Staphylococcus aureus L-aspartate--L-methionine ligase (SAOUHSC_02373)

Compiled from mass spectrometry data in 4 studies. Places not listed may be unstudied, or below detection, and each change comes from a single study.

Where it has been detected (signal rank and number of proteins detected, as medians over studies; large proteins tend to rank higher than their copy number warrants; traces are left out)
  cultured cells [no. 730 of 1400 (3 studies, 450 to 820)]

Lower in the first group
  A549 cell infection environment vs TSB medium [ciprofloxacin-resistant Staphylococcus aureus (strain NCTC 8325 background)]: 1.7-fold (n=3)
  A549 cell infection environment vs TSB medium [ciprofloxacin-sensitive Staphylococcus aureus (strain NCTC 8325 background)]: 2-fold (n=3)
  monensin-resistant mutant 1 vs susceptible parent strain [Staphylococcus aureus USA300 JE2 strains grown in Mueller-Hinton broth]: 1.4-fold (n=2)
  monensin-resistant mutant 2 vs susceptible parent strain [Staphylococcus aureus USA300 JE2 strains grown in Mueller-Hinton broth]: 2.5-fold (n=2)
  monensin-resistant mutant 3 vs susceptible parent strain [Staphylococcus aureus USA300 JE2 strains grown in Mueller-Hinton broth]: 1.9-fold (n=2)
  monensin-resistant mutant 4 vs susceptible parent strain [Staphylococcus aureus USA300 JE2 strains grown in Mueller-Hinton broth]: 3-fold (n=2)